**Smc5 (Structural maintenance of chromosomes protein 5), Rattus norvegicus**

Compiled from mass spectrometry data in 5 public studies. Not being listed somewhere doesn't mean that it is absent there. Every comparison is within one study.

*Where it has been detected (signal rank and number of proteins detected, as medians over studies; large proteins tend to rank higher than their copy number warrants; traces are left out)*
• ependymal cells; #240 of 1100 (1 study)
• R28 cells; #890 of 4200 (1 study)
• heart primordium; #2400 of 7200 (1 study)
• primitive heart tube; #3200 of 7100 (1 study)
• INS-1E cells; #4300 of 10000 (1 study)

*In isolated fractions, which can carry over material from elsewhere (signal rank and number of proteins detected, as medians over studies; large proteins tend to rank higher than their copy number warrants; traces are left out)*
• INS-1E cells, nucleus; #1200 of 9300 (1 study)
• INS-1E cells, membranes; #2700 of 9300 (1 study)

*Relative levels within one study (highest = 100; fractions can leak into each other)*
• fractions of INS-1E cells: nucleus 100, membranes 23, whole 12

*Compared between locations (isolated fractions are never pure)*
• Rattus norvegicus INS-1E cells | membrane fraction vs total lysate | 1.6-fold higher (n=3)
• Rattus norvegicus INS-1E cells | nucleus vs total lysate | 8.1-fold higher (n=3)

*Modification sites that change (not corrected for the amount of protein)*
• S25 phosphorylation (D4A9F0): differentiated rat L6 myotubes | DNP vs untreated | 2.4-fold lower (n=4)
• S25 phosphorylation (D4A9F0): differentiated rat L6 myotubes | thapsigargin vs untreated | 3.9-fold higher (n=4)